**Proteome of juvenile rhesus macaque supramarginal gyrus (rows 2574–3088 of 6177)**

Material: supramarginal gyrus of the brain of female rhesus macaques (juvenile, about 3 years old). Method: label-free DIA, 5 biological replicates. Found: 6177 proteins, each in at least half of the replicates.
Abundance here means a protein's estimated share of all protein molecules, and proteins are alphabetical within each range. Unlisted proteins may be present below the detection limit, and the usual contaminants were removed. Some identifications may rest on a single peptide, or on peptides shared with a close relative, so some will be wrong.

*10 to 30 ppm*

| gene or accession | description |
| --- | --- |
| A0A1D5Q043 |  |
| A0A1D5Q1R4 |  |
| A0A1D5Q2I8 |  |
| A0A1D5Q3M7 |  |
| A0A1D5Q3N7 |  |
| A0A1D5Q4G3 |  |
| A0A1D5Q4Q7 |  |
| A0A1D5Q602 |  |
| A0A1D5Q7D1 |  |
| A0A1D5Q8U3 |  |
| A0A1D5Q911 |  |
| A0A1D5Q9C6 |  |
| A0A1D5Q9D7 |  |
| A0A1D5Q9Z0 |  |
| A0A1D5QA12 |  |
| A0A1D5QA53 |  |
| A0A1D5QAC7 |  |
| A0A1D5QB27 |  |
| A0A1D5QB71 |  |
| A0A1D5QBE0 |  |
| A0A1D5QD14 |  |
| A0A1D5QDE4 |  |
| A0A1D5QFA3 |  |
| A0A1D5QFQ1 |  |
| A0A1D5QG27 |  |
| A0A1D5QHB6 |  |
| A0A1D5QHI0 |  |
| A0A1D5QKP3 |  |
| A0A1D5QQJ2 |  |
| A0A1D5QQV1 |  |
| A0A1D5QRF5 |  |
| A0A1D5QRK9 |  |
| A0A1D5QS65 |  |
| A0A1D5QSQ9 |  |
| A0A1D5QU61 |  |
| A0A1D5QUS2 |  |
| A0A1D5QVT3 |  |
| A0A1D5QY10 |  |
| A0A1D5R143 |  |
| A0A1D5R2G8 |  |
| A0A1D5R2V6 |  |
| A0A1D5R3G9 |  |
| A0A1D5R5S1 |  |
| A0A1D5R5X7 |  |
| A0A1D5R6M4 |  |
| A0A1D5R894 |  |
| A0A1D5R9R3 |  |
| A0A1D5R9W7 |  |
| A0A1D5RAM8 |  |
| A0A1D5RAS0 |  |
| A0A1D5RGD0 |  |
| A0A1D5RGV4 |  |
| A0A1D5RHL4 |  |
| ABCB7 | Iron-sulfur clusters transporter ABCB7, mitochondrial |
| ABRACL | Costars family protein ABRACL |
| ACAP2 | Arf-GAP with coiled-coil, ANK repeat and PH domain-containing protein |
| ACSF3 | Malonate--CoA ligase ACSF3, mitochondrial |
| ADA | Adenosine deaminase |
| ADAM11 | ADAM metallopeptidase domain 11 |
| ADAR | Double-stranded RNA-specific adenosine deaminase |
| ADGRB1 | Adhesion G protein-coupled receptor B1 |
| ADSL | Adenylosuccinate lyase |
| AIFM3 | Apoptosis inducing factor mitochondria associated 3 |
| AKT1 | RAC-alpha serine/threonine-protein kinase |
| ALAD | Delta-aminolevulinic acid dehydratase |
| ALDH3A1 | Aldehyde dehydrogenase |
| ALDH3B1 | Aldehyde dehydrogenase |
| AMT | Aminomethyltransferase |
| ANK1 | Ankyrin-1 |
| APBB1 | Amyloid beta protein binding family B member 1 |
| API5 | Apoptosis inhibitor 5 |
| APLP1 | Amyloid beta like protein 1 |
| APOD | Apolipoprotein D |
| APRT | Adenine phosphoribosyltransferase |
| ARFGEF3 | ARFGEF family member 3 |
| ARHGDIB | Rho GDP dissociation inhibitor beta |
| ARHGEF10 | Rho guanine nucleotide exchange factor 10 |
| ARMC6 | Armadillo repeat-containing protein 6 |
| ARMC8 | Armadillo repeat-containing protein 8 |
| ASAP2 | ArfGAP with SH3 domain, ankyrin repeat and PH domain 2 |
| ASIC1 | Acid sensing ion channel subunit 1 |
| ASPA | Aspartoacylase |
| ATG4B | Cysteine protease |
| ATG7 | Ubiquitin-like modifier-activating enzyme ATG7 |
| ATPAF1 | ATP synthase mitochondrial F1 complex assembly factor 1 isoform 1 |
| ATXN10 | Ataxin-10 |
| B3GAT3 | Galactosylgalactosylxylosylprotein 3-beta-glucuronosyltransferase |
| B4GAT1 | Beta-1,4-glucuronyltransferase 1 |
| BAX | Apoptosis regulator BAX |
| BCAP29 | tRNA-dihydrouridine(20a/20b) synthase [NAD(P)+]-like |
| BCAR1 | BCAR1 scaffold protein, Cas family member |
| BOLA2 | BolA-like protein 2 |
| BZW1 | Basic leucine zipper and W2 domains 1 |
| C11H12orf57 | Protein C10 |
| C12orf5 | Fructose-2,6-bisphosphatase TIGAR |
| C1H1orf198 | Chromosome 1 C1orf198 homolog |
| C1QL3 | Complement C1q like 3 |
| C2orf55 | Uncharacterized protein C2orf55 |
| CACNA1B | Voltage-dependent N-type calcium channel subunit alpha |
| CACNA1E | Voltage-dependent R-type calcium channel subunit alpha |
| CACNB1 | Voltage-dependent L-type calcium channel subunit beta-1 |
| CACNB3 | Voltage-dependent L-type calcium channel subunit beta-3 |
| CACNG8 | Voltage-dependent calcium channel gamma-8 subunit |
| CAMK1 | calcium/calmodulin-dependent protein kinase |
| CAMK2N1 | Calcium/calmodulin-dependent protein kinase II inhibitor 1 |
| CARHSP1 | Calcium-regulated heat-stable protein 1 |
| CBARP | CACN subunit beta associated regulatory protein |
| CBS | Cystathionine beta-synthase |
| CCDC124 | Coiled-coil domain containing 124 |
| CCDC132 | Coiled-coil domain-containing protein 132 isoform a |
| CCDC22 | Coiled-coil domain-containing protein 22 |
| CCDC92 | Coiled-coil domain containing 92 |
| CD38 | ADP-ribosyl cyclase/cyclic ADP-ribose hydrolase 1 |
| CD53 | Tetraspanin |
| CDC42EP4 | CDC42 effector protein 4 |
| CDH24 | Cadherin-24 |
| CDV3 | Protein CDV3 homolog isoform b |
| CEP170B | Centrosomal protein 170B |
| CFDP1 | Craniofacial development protein 1 |
| CHCHD7 | Coiled-coil-helix-coiled-coil-helix domain-containing protein 7 |
| CHMP7 | Charged multivesicular body protein 7 |
| CLCN4 | Chloride channel protein |
| CLDN11 | Claudin |
| CLEC2L | C-type lectin domain family 2 member L |
| CLIC4 | Chloride intracellular channel protein |
| CLIP3 | CAP-Gly domain-containing linker protein 3 |
| CLPB | Mitochondrial disaggregase |
| CMBL | Carboxymethylenebutenolidase homolog |
| CNOT1 | CCR4-NOT transcription complex subunit 1 |
| CNR1 | Cannabinoid receptor 1 |
| CNTNAP5 | Contactin associated protein family member 5 |
| COA1 | Cytochrome c oxidase assembly factor 1 |
| COG2 | Conserved oligomeric Golgi complex subunit 2 |
| COMMD3 | COMM domain-containing protein 3 |
| COPB1 | Coatomer subunit beta |
| COPS3 | COP9 signalosome complex subunit 3 |
| COQ8A | Atypical kinase COQ8A, mitochondrial |
| COX19 | Cytochrome c oxidase assembly protein COX19 |
| CPNE3 | Copine-3 |
| CRACDL | CRACD like |
| CRBN | Protein cereblon |
| CSPG5 | Chondroitin sulfate proteoglycan 5 |
| CTTNBP2NL | CTTNBP2 N-terminal like |
| CUL7 | Large ribosomal subunit protein uL2m |
| DARS2 | Aspartate--tRNA ligase, mitochondrial |
| DCAF7 | DDB1- and CUL4-associated factor 7 |
| DCUN1D1 | DCN1-like protein |
| DGKE | Diacylglycerol kinase |
| DGKZ | Diacylglycerol kinase |
| DGUOK | Deoxyguanosine kinase |
| DHDH | Trans-1,2-dihydrobenzene-1,2-diol dehydrogenase |
| DHRS7 | Dehydrogenase/reductase 7 |
| DIP2A | Disco interacting A |
| DIP2C | Disco-interacting protein 2 homolog C |
| DLG1 | Disks large homolog 1 |
| DLGAP2 | Disks large-associated protein 2 |
| DOCK3 | Dedicator of cytokinesis protein 3 |
| DOCK4 | Dedicator of cytokinesis protein 4 |
| DPY19L1 | Dpy-19 like C-mannosyltransferase 1 |
| DST | Dystonin |
| EARS2 | Nondiscriminating glutamyl-tRNA synthetase EARS2, mitochondrial |
| EBI3 | Ankyrin repeat domain 24 |
| ECHDC1 | Ethylmalonyl-CoA decarboxylase |
| ECPAS | Proteasome adapter and scaffold protein ECM29 |
| EDC4 | Enhancer of mRNA-decapping protein 4 |
| EEPD1 | Endonuclease/exonuclease/phosphatase family domain-containing protein 1 |
| EFTUD2 | 116 kDa U5 small nuclear ribonucleoprotein component |
| EGK_00225 | Serine/threonine-protein kinase mTOR |
| EGK_00378 | Serine/arginine-rich splicing factor 10 |
| EGK_00472 | Protein 4.1 |
| EGK_01033 | Syntaxin-binding protein 3 |
| EGK_01165 | Olduvai domain-containing protein |
| EGK_01892 | Torsin-1A-interacting protein 1 |
| EGK_02946 | Oxysterol-binding protein |
| EGK_03771 | SAP domain-containing ribonucleoprotein |
| EGK_03952 | Tropomyosin alpha-3 chain |
| EGK_03995 | Rabenosyn, RAB effector |
| EGK_05315 | Protein phosphatase 1 regulatory subunit 21 |
| EGK_06231 | 182 kDa tankyrase-1-binding protein |
| EGK_06335 | Very-long-chain 3-oxoacyl-CoA reductase |
| EGK_06511 | Synaptotagmin IX |
| EGK_06945 | Sodium channel regulatory subunit beta-4 |
| EGK_08235 | Transient receptor potential cation channel subfamily V member 2 |
| EGK_08372 | Cytokine receptor-like factor 3 |
| EGK_11165 | SCAN box domain-containing protein |
| EGK_12043 | RING-box protein 2 |
| EGK_12373 | Tuberin |
| EGK_12521 | Myocardin-related transcription factor B |
| EGK_13124 | Mitochondrial inner membrane m-AAA protease component paraplegin |
| EGK_14023 | Nicotinamide phosphoribosyltransferase |
| EGK_14800 | High mobility group protein HMG-I/HMG-Y |
| EGK_15253 | Monofunctional C1-tetrahydrofolate synthase, mitochondrial |
| EGK_15403 | Golgi-associated PDZ and coiled-coil motif-containing protein |
| EGK_16541 | Neurolysin, mitochondrial |
| EGK_17531 | Disintegrin and metalloproteinase domain-containing protein 10 |
| EGK_17669 | Semaphorin-7A |
| EGK_18609 | Uridine diphosphate glucose pyrophosphatase NUDT14 |
| EGK_18628 | Ig-like domain-containing protein |
| EGK_19013 | Brefeldin A-inhibited guanine nucleotide-exchange protein 1 |
| EGK_19969 | Copper homeostasis protein cutC homolog |
| EIF2AK2 | Interferon-induced, double-stranded RNA-activated protein kinase |
| EIF2S2 | Eukaryotic translation initiation factor 2 subunit 2 |
| EIF3I | Eukaryotic translation initiation factor 3 subunit I |
| ELAVL3 | ELAV-like protein |
| EMC1 | ER membrane protein complex subunit 1 |
| EML4 | Echinoderm microtubule-associated protein-like 4 |
| ENAH | Protein enabled homolog |
| ENC1 | Ectoderm-neural cortex protein 1 |
| EPHB3 | Ephrin type-B receptor 3 |
| EPN2 | Epsin 2 |
| EVL | Ena/VASP-like protein |
| EXOC5 | Exocyst complex component 5 |
| F1D888 | Anti-quaternary epitope monoclonal antibody light chain |
| F6PTP5 |  |
| F6QES9 |  |
| F6QKE9 |  |
| F6T624 |  |
| F6T7J4 |  |
| F6TVW3 |  |
| F6TZC2 |  |
| F6U188 |  |
| F6VB85 |  |
| F6VTE1 |  |
| F6VVC2 |  |
| F6W1J6 |  |
| F6W1Y8 |  |
| F6W6T0 |  |
| F6W960 |  |
| F6WI08 |  |
| F6XX70 |  |
| F6YMP0 |  |
| F6YMY6 |  |
| F6ZGS6 |  |
| F7AGC5 |  |
| F7AUM4 |  |
| F7BM73 |  |
| F7BR59 |  |
| F7CUI1 |  |
| F7DMD8 |  |
| F7DZE2 |  |
| F7EMX4 |  |
| F7EQF6 |  |
| F7FG46 | Thioredoxin domain-containing protein 12 |
| F7GMV9 |  |
| F7GZW2 |  |
| F7H5B5 |  |
| F7H6A0 |  |
| F7HPF0 |  |
| F7HUG4 |  |
| FAF2 | FAS-associated factor 2 |
| FAH | Fumarylacetoacetase |
| FAIM2 | Protein lifeguard 2 |
| FAM107A | Actin-associated protein FAM107A |
| FAM114A2 | Protein FAM114A2 |
| FAM169A | Family with sequence similarity 169 member A |
| FAM171A2 | Family with sequence similarity 171 member A2 |
| FHIT | Bis(5'-adenosyl)-triphosphatase |
| FKBP1B | peptidylprolyl isomerase |
| FNBP1 | Formin-binding protein 1 |
| FRRS1L | Ferric chelate reductase 1 like |
| FUNDC2 | FUN14 domain-containing protein 2 |
| FXR1 | FMR1 autosomal homolog 1 |
| G3BP2 | Ras GTPase-activating protein-binding protein 2 |
| G7N6Y5 | Glycerol-3-phosphate dehydrogenase [NAD(+)] |
| G7N8I5 |  |
| G7NQ41 |  |
| G7NSK0 |  |
| GABRA2 | Gamma-aminobutyric acid receptor subunit alpha-2 |
| GAPVD1 | GTPase-activating protein and VPS9 domain-containing protein 1 |
| GART | Trifunctional purine biosynthetic protein adenosine-3 |
| GATM | Glycine amidinotransferase |
| GBE1 | 1,4-alpha-glucan-branching enzyme |
| GET1 | Guided entry of tail-anchored proteins factor 1 |
| GET4 | Golgi to ER traffic protein 4 homolog |
| GIPC1 | GIPC PDZ domain containing family member 1 |
| GM2A | Ganglioside GM2 activator |
| GMPPA | Mannose-1-phosphate guanylyltransferase regulatory subunit alpha |
| GMPPB | Mannose-1-phosphate guanylyltransferase catalytic subunit beta |
| GNG13 | Guanine nucleotide-binding protein subunit gamma |
| GRIN2A | Glutamate receptor |
| GTF2I | General transcription factor II-I |
| GUCY1A1 | Guanylate cyclase soluble subunit alpha-1 |
| H9ENV5 |  |
| H9FSK7 |  |
| H9FSM7 |  |
| H9FXU6 |  |
| HARS1 | Histidine--tRNA ligase, cytoplasmic |
| HCFC1 | Host cell factor 1 |
| HECW2 | HECT-type E3 ubiquitin transferase |
| HERC4 | Probable E3 ubiquitin-protein ligase HERC4 |
| HEXB | Beta-hexosaminidase |
| HID1 | HID1 domain containing |
| HMGCL | Hydroxymethylglutaryl-CoA lyase, mitochondrial |
| HMGCS1 | Hydroxymethylglutaryl-CoA synthase |
| HNRNPF | Heterogeneous nuclear ribonucleoprotein F |
| HOOK3 | Protein Hook homolog 3 |
| HSD17B11 | Estradiol 17-beta-dehydrogenase 11 |
| HSD17B6 | 17-beta-hydroxysteroid dehydrogenase type 6 |
| HSPA13 | Heat shock 70 kDa protein 13 |
| I0FPP2 |  |
| ILVBL | 2-hydroxyacyl-CoA lyase 2 |
| INF2 | Inverted formin-2 |
| ISOC1 | Isochorismatase domain-containing protein 1 |
| ITGB1 | Integrin beta |
| ITGB8 | Integrin beta |
| KATNB1 | Katanin p80 WD40 repeat-containing subunit B1 |
| KCND2 | A-type voltage-gated potassium channel KCND2 |
| KCNJ10 | ATP-sensitive inward rectifier potassium channel 10 |
| KIAA1217 | Sickle tail protein homolog isoform 3 |
| KIAA1598 | Shootin-1 |
| KIAA1671 | KIAA1671 |
| KPNA3 | Importin subunit alpha |
| LARS1 | Leucine--tRNA ligase, cytoplasmic |
| LDHD | Probable D-lactate dehydrogenase, mitochondrial |
| LOC696134 | Uncharacterized protein |
| LOC703365 | Heterogeneous nuclear ribonucleoprotein H2 |
| LOC717946 | U8 snoRNA-decapping enzyme |
| LONRF2 | LON peptidase N-terminal domain and ring finger 2 |
| LPCAT4 | Lysophosphatidylcholine acyltransferase 4 |
| LRBA | Lipopolysaccharide-responsive and beige-like anchor protein |
| LRRC4B | Leucine rich repeat containing 4B |
| LRRC8A | Volume-regulated anion channel subunit LRRC8A |
| LRRK1 | Leucine-rich repeat serine/threonine-protein kinase 1 |
| LUC7L2 | RNA-binding protein Luc7-like |
| LZIC | Protein LZIC |
| LZTS3 | Leucine zipper tumor suppressor family member 3 |
| M6PR | Cation-dependent mannose-6-phosphate receptor |
| MAGI2 | Membrane-associated guanylate kinase, WW and PDZ domain-containing protein 2 |
| MAGOH | Protein mago nashi homolog |
| MAIP1 | Matrix AAA peptidase interacting protein 1 |
| MAP2K6 | mitogen-activated protein kinase kinase |
| MAP7D2 | MAP7 domain containing 2 |
| MAPK8IP3 | C-Jun-amino-terminal kinase-interacting protein 3 |
| MARK1 | Serine/threonine-protein kinase MARK1 |
| MAT1A | S-adenosylmethionine synthase |
| MCAT | Malonyl-CoA-acyl carrier protein transacylase, mitochondrial |
| MCU | Calcium uniporter protein |
| MED30 | Mediator of RNA polymerase II transcription subunit 30 |
| MLYCD | Malonyl-CoA decarboxylase, mitochondrial |
| MOXD1 | DBH-like monooxygenase protein 1 |
| MPRIP | Myosin phosphatase Rho-interacting protein |
| MRPL13 | Large ribosomal subunit protein uL13m |
| MRPL15 | Large ribosomal subunit protein uL15m |
| MRPL19 | Large ribosomal subunit protein bL19m |
| MRPL20 | Large ribosomal subunit protein bL20m |
| MRPL34 | Large ribosomal subunit protein bL34m |
| MRPL38 | Large ribosomal subunit protein mL38 |
| MRPL45 | Large ribosomal subunit protein mL45 |
| MRPS18A | Large ribosomal subunit protein mL66 |
| MRPS27 | Small ribosomal subunit protein mS27 |
| MTMR1 | phosphatidylinositol-3,5-bisphosphate 3-phosphatase |
| MTMR9 | Myotubularin-related protein 9 |
| MTX3 | Metaxin |
| MYG1 | MYG1 exonuclease |
| NBAS | Neuroblastoma-amplified sequence |
| NCLN | Nicalin |
| NCOA7 | Nuclear receptor coactivator 7 isoform 2 |
| NCSTN | Nicastrin |
| NENF | Neudesin |
| NEO1 | Neogenin |
| NF1 | Neurofibromin |
| NFU1 | NFU1 iron-sulfur cluster scaffold homolog, mitochondrial |
| NOS1 | Nitric oxide synthase |
| NOVA2 | NOVA alternative splicing regulator 2 |
| NRBP1 | Nuclear receptor-binding protein |
| NSMF | NMDA receptor synaptonuclear signaling and neuronal migration factor |
| NTRK3 | Tyrosine-protein kinase receptor |
| NUDT9 | ADP-ribose pyrophosphatase, mitochondrial |
| NUP93 | Nuclear pore complex protein Nup93 |
| OR5K1 | Olfactory receptor |
| OSGEP | N(6)-L-threonylcarbamoyladenine synthase |
| OSTF1 | Osteoclast-stimulating factor 1 |
| P2RY12 | Purinergic receptor P2Y12 |
| PACS2 | Phosphofurin acidic cluster sorting protein 2 |
| PBXIP1 | Pre-B-cell leukemia transcription factor-interacting protein 1 |
| PCNP | PEST proteolytic signal-containing nuclear protein |
| PCYOX1L | Prenylcysteine oxidase 1 like |
| PDE4A | Phosphodiesterase |
| PDPR | Pyruvate dehydrogenase phosphatase regulatory subunit, mitochondrial |
| PFDN4 | Prefoldin subunit 4 |
| PHKB | Phosphorylase b kinase regulatory subunit |
| PITPNC1 | Cytoplasmic phosphatidylinositol transfer protein 1 |
| PLBD2 | Phospholipase B-like |
| PLPPR4 | Phospholipid phosphatase-related protein type 4 |
| PLXNC1 | Plexin C1 |
| PML | Protein PML |
| PNPLA8 | Calcium-independent phospholipase A2-gamma |
| PPFIA4 | PTPRF interacting protein alpha 4 |
| PPM1B | Protein phosphatase 1B |
| PPM1F | Protein phosphatase 1F |
| PPP1CC | Serine/threonine-protein phosphatase |
| PPP1R1A | Protein phosphatase 1 regulatory subunit 1A |
| PPP2R5A | Serine/threonine-protein phosphatase 2A 56 kDa regulatory subunit |
| PPP2R5B | Serine/threonine-protein phosphatase 2A 56 kDa regulatory subunit |
| PRAG1 | Inactive tyrosine-protein kinase PRAG1 |
| PRDX4 | thioredoxin-dependent peroxiredoxin |
| PRKAA2 | 5'-AMP-activated protein kinase catalytic subunit alpha-2 |
| PRPS2 | Ribose-phosphate pyrophosphokinase 2 |
| PTGS1 | Prostaglandin G/H synthase 1 |
| PTP4A1 | protein-tyrosine-phosphatase |
| PTPRF | Receptor-type tyrosine-protein phosphatase F |
| PTRHD1 | peptidyl-tRNA hydrolase |
| QPRT | Nicotinate-nucleotide pyrophosphorylase [carboxylating] |
| RAB24 | Ras-related protein Rab-24 |
| RAB33A | small monomeric GTPase |
| RABEP1 | Rab GTPase-binding effector protein 1 |
| RABGAP1 | Rab GTPase-activating protein 1 |
| RALBP1 | RalA-binding protein 1 |
| RANGAP1 | Ran GTPase-activating protein 1 |
| RAPGEF5 | Rap guanine nucleotide exchange factor 5 |
| RBM4B | RNA-binding protein 4B |
| RBM8A | RNA-binding protein 8A |
| RCAN1 | Calcipressin-1 |
| RCN1 | Reticulocalbin-1 |
| RDH11 | NADP-retinol dehydrogenase |
| RELL2 | RELT like 2 |
| RER1 | Protein RER1 |
| RGS14 | Regulator of G protein signaling 14 |
| RHOT2 | Mitochondrial Rho GTPase |
| RIC8A | Synembryn |
| RNASE1 | pancreatic ribonuclease |
| RPL3 | 60S ribosomal protein L3 |
| RPTOR | Regulatory-associated protein of mTOR |
| RTCA | RNA 3'-terminal phosphate cyclase |
| RUNDC3A | RUN domain-containing protein 3A |
| S100A16 | Protein S100 |
| SCFD1 | Sec1 family domain-containing protein 1 |
| SCRN3 | Secernin 3 |
| SDK2 | Protein sidekick-2 |
| SEC16A | Protein transport protein sec16 |
| SEC61A2 | Protein transport protein Sec61 subunit alpha isoform 2 isoform a |
| SEC62 | Translocation protein SEC62 |
| SEPHS1 | Selenide, water dikinase 1 |
| SETD7 | Histone-lysine N-methyltransferase SETD7 |
| SEZ6L | Seizure 6-like protein |
| SF3A1 | Splicing factor 3A subunit 1 |
| SF3A3 | Splicing factor 3A subunit 3 |
| SH2D5 | SH2 domain-containing protein 5 |
| SHFL | Shiftless antiviral inhibitor of ribosomal frameshifting |
| SHISA9 | Shisa family member 9 |
| SLC25A14 | Brain mitochondrial carrier protein 1 isoform UCP5L |
| SLC25A5 | ADP/ATP translocase |
| SLC38A3 | Sodium-coupled neutral amino acid transporter 3 |
| SLITRK1 | SLIT and NTRK-like protein 1 |
| SMPD3 | Sphingomyelin phosphodiesterase 3 |
| SNRNP200 | U5 small nuclear ribonucleoprotein 200 kDa helicase |
| SNRPA1 | Small nuclear ribonucleoprotein polypeptide A' |
| SNX11 | Sorting nexin-11 |
| SNX30 | Sorting nexin-30 |
| SNX6 | Sorting nexin |
| SORD | Sorbitol dehydrogenase |
| SPOCK1 | Testican-1 |
| SRGAP2 | SLIT-ROBO Rho GTPase-activating protein 2 |
| SRP68 | Signal recognition particle subunit SRP68 |
| SRPRB | Signal recognition particle receptor subunit beta |
| SRR | Serine racemase |
| SRRM2 | Serine/arginine repetitive matrix 2 |
| SRSF11 | Serine and arginine rich splicing factor 11 |
| SRSF12 | Serine/arginine-rich splicing factor 12 |
| SSRP1 | FACT complex subunit SSRP1 |
| STAR | U6 snRNA-associated Sm-like protein LSm1 |
| STK24 | Serine/threonine-protein kinase 24 |
| STRIP1 | Striatin-interacting protein 1 |
| STRN4 | Striatin-4 |
| STX16 | Syntaxin-16 |
| SUCLG2 | succinate--CoA ligase (GDP-forming) |
| SVOP | Synaptic vesicle 2-related protein |
| SWAP70 | Switch-associated protein 70 |
| SYTL2 | Synaptotagmin-like protein 2 |
| TACC1 | Transforming acidic coiled-coil containing protein 1 |
| TAF4B | Transcription initiation factor TFIID subunit 4B |
| TAGLN | Transgelin |
| TBC1D25 | TBC1 domain family member 25 |
| TBCE | Tubulin-specific chaperone E |
| TCP11L1 | T-complex 11 (Mouse) like 1 |
| THEM6 | Protein THEM6 |
| THNSL1 | Threonine synthase-like 1 |
| TIAL1 | TIA1 cytotoxic granule associated RNA binding protein like 1 |
| TIMM10B | Mitochondrial import inner membrane translocase subunit |
| TINF2 | Magnesium-dependent phosphatase 1 |
| TM9SF3 | Transmembrane 9 superfamily member |
| TMED4 | Transmembrane emp24 domain-containing protein 4 |
| TMEM43 | Transmembrane protein 43 |
| TMEM63B | Transmembrane protein 63B |
| TMEM70 | Transmembrane protein 70 |
| TMEM9B | TMEM9 domain family member B |
| TNPO3 | Transportin-3 |
| TNS1 | Tensin 1 |
| TPD52L1 | TPD52 like 1 |
| TRIM32 | E3 ubiquitin-protein ligase TRIM32 |
| TRIO | non-specific serine/threonine protein kinase |
| TRMT61B | tRNA (adenine(58)-N(1))-methyltransferase |
| TTC9C | Tetratricopeptide repeat protein 9C |
| TTR | Transthyretin |
| TXNDC9 | Thioredoxin domain-containing protein 9 |
| UBE2F | Ubiquitin conjugating enzyme E2 F (putative) |
| UBR4 | Ubiquitin protein ligase E3 component n-recognin 4 |
| UFL1 | E3 UFM1-protein ligase 1 |
| UROD | Uroporphyrinogen decarboxylase |
| USP12 | ubiquitinyl hydrolase 1 |
| VCPIP1 | Deubiquitinating protein VCPIP1 |
| VPS18 | Vacuolar protein sorting-associated protein 18 homolog |
| VPS28 | Vacuolar protein sorting-associated protein 28 homolog |
| VPS53 | Vacuolar protein sorting-associated protein 53 homolog |
| VTI1A | Vesicle transport through interaction with t-SNAREs homolog 1A |
| WRNIP1 | ATPase WRNIP1 |
| YIPF5 | Protein YIPF |
| YJEFN3 | YjeF N-terminal domain-containing protein 3 |
| YY1 | YY1 transcription factor |
| ZDHHC5 | Palmitoyltransferase |
| ZFYVE21 | Zinc finger FYVE-type containing 21 |
| ZFYVE26 | Zinc finger FYVE domain-containing protein 26 |
| ZNF318 | Zinc finger protein 318 |
| ZNF428 | Zinc finger protein 428 |
| ZNRD2 | Sjoegren syndrome/scleroderma autoantigen 1 |